Polar metabolites in human kidney cancer cell lines

Kidney cancer cell lines were cultured in DMEM with fetal bovine serum, rinsed with cold saline and extracted with cold 80% methanol. Polar metabolites were analysed by hydrophilic interaction LC-MS in positive ion mode on a triple quadrupole, and the profile pools several kidney lines.

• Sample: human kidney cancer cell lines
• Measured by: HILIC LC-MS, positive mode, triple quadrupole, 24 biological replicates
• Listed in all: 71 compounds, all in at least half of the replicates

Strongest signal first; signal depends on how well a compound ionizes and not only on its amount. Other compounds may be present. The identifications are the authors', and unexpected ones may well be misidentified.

name	detected in
Proline	24/24
Choline	24/24
1-Methylnicotinamide	24/24
Isoleucine	24/24
Leucine	24/24
Phenylalanine	24/24
Betaine	24/24
Creatine	24/24
CAR 2:0	24/24
Glutamine	24/24
Glutamic acid	24/24
Arginine	24/24
Histidine	24/24
Lysine	24/24
Carnitine	24/24
Thiamine	24/24
Valine	24/24
Putrescine	24/24
Taurine	24/24
Glycerophosphocholine	24/24
Gamma-butyrobetaine	24/24
Pyroglutamic acid	24/24
Creatinine	24/24
Tryptophan	24/24
Butyrylcarnitine or Isobutyrylcarnitine	24/24
CAR 3:0	24/24
Threonine	24/24
Ornithine	24/24
Methionine	24/24
Alanine	24/24
Nicotinamide	24/24
Serine	24/24
Tyrosine	24/24
Symmetric dimethylarginine or Asymmetric dimethylarginine	24/24
Valerylcarnitine or Isovalerylcarnitine or 2-Methylbutyroylcarnitine	24/24
Hydroxyproline	24/24
Asparagine	24/24
Aspartic acid	24/24
Allantoin	24/24
Dimethylglycine	24/24
beta-Alanine	19/24
Adenosine	24/24
GABA	24/24
Carnosine	23/24
Methionine sulfoxide	23/24
Citrulline	24/24
CAR 3:0;DC	24/24
N-Carbamoyl-beta-alanine	24/24
CAR 6:0	24/24
2'-Deoxycytidine	24/24
NMMA	20/24
Xanthosine	21/24
Kynurenic acid	22/24
Glycine	24/24
Thymidine	24/24
CAR 16:0	24/24
2'-Deoxyadenosine	24/24
Hexose	18/24
Serotonin	21/24
CAR 18:1	22/24
S-Adenosylhomocysteine	23/24
Homocysteine	22/24
CAR 18:0	21/24
CAR 14:0	19/24
Heptanoylcarnitine	21/24
Acetylglycine	19/24
Sarcosine	14/24
Anserine	19/24
CAR 12:0	19/24
5-Hydroxyindoleacetic acid	16/24
CAR 20:4	19/24

Proline, choline and 1-methylnicotinamide share the top of the list; nicotinamide N-methyltransferase, which makes 1-methylnicotinamide, is known to be highly expressed in renal carcinoma. As signal depends on ionization efficiency, glycine and hexose likely rank far below their true amounts.